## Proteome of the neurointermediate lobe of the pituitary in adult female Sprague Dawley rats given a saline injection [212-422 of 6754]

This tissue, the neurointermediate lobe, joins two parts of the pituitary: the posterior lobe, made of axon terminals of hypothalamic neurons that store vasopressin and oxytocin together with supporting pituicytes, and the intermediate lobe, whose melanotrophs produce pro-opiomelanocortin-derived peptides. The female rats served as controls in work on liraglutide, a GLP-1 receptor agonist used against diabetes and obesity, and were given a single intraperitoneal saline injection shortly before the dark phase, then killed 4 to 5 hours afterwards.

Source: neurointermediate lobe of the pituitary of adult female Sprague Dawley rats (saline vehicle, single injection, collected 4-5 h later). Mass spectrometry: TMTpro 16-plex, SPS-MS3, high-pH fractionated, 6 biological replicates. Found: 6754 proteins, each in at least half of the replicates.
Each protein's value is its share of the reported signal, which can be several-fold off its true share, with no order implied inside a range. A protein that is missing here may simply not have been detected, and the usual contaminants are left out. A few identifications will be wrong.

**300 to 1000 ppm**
  Aars1
  Acad10
  Acadvl
  Acat1
  Actn1
  Actr3
  Adh4
  Ahcyl2
  Ak1
  Akr1b1
  Alcam
  Aldh1a1
  Aldh5a1
  Aldh6a1
  Aldh7a1
  Amph
  Anxa2
  Anxa3
  Ap2a1
  Ap2m1
  Ap3d1
  Apoa1
  Apoa4
  Atic
  Atp1b1
  Atp2a2
  Atp2b1
  Atp5f1c
  Atp5pd
  Atp6v0d1
  Atp6v1b2
  Atp6v1c1
  Atp6v1e1
  Bsn
  C4a
  Calb1
  Cap1
  Cct6a
  Cct7
  Cdc42bpb
  Cetn2
  Chd4
  Chga
  Clasp1
  Cntn1
  Copb2
  Copg1
  Cp
  Crmp1
  Ctsf
  Cycs
  Cyfip2
  Ddah1
  Ddb1
  Ddx1
  Ddx39b
  Dlat
  Dpysl5
  Dync1li1
  Ecpas
  Eef1g
  Eif3a
  ENSRNOG00000062927
  Epb41l1
  Esyt1
  Etfa
  Fbn1
  Fgb
  Fh
  Fkbp4
  Flot2
  G6pdx
  Gap43
  Gart
  Gc
  Gls
  Gnao1
  Gnas
  Gnb1
  Golga4
  Gpd2
  Gprin1
  Gsn
  Gstm2
  Gstp1
  H2afx
  Hadhb
  Hars
  Hbb-b1
  Hmgb1
  Hnrnpa3
  Hnrnpm
  Hnrnpr
  Hpx
  Hspa12a
  Hspa4l
  Idh1
  Idh3B
  Impact
  Ipo5
  Kpnb1
  L1cam
  Lamc1
  Lmnb1
  LOC100911417
  LOC100912571
  Lrba
  Lrp1
  Lta4h
  Maoa
  Mapk1
  Mapt
  Matr3
  Me2
  Mthfd1
  Myh14
  Myo6
  Nans
  Nckap1
  Ndufa10
  Nf1
  Nid1
  Nme1
  Nme2
  Npm1
  Ola1
  Oxr1
  P08932, T-kininogen 2
  Pak1
  Park7
  Pc
  Pccb
  Pclo
  Pcsk1
  Pdcd6ip
  Pdia6
  Pfkp
  Pfn1
  Pgm1
  Plcb4
  Plg
  Plxna4
  Plxnb2
  Pnp
  Por
  Ppid
  Prdx2
  Prdx5
  Prdx6
  Prkar2a
  Psip1
  Psmc1
  Psmc2
  Psmd1
  Psmd11
  Psmd3
  Psme1
  Rab3a
  Rars1
  Rpl4
  Rplp0
  Rpn1
  Rps3a
  Rtn1
  Rtn4
  Ruvbl1
  Scn7a
  Scp2
  Septin11
  Serpina1
  Serpina3k
  Serpina3l
  Serpinb6a
  Sf3a1
  Sf3b1
  Sf3b2
  Shtn1
  Slc12a2
  Slc25a12
  Slc25a17
  Smc1a
  Snap91
  Ssb
  Stmn1
  Stx1b
  Sucla2
  Suclg1
  Synj1
  Syt1
  Taldo1
  Tars
  Tjp1
  Tmpo
  Tns1
  Tppp3
  Trim28
  Tuba4a
  Tubb3
  Tubb4a
  Uba6
  Ube2n
  Uso1
  Usp5
  Vars1
  Vdac1
  Vps13c
  Vps35
  Wdr7
  Xpnpep1
  Ywhag
  Ywhaq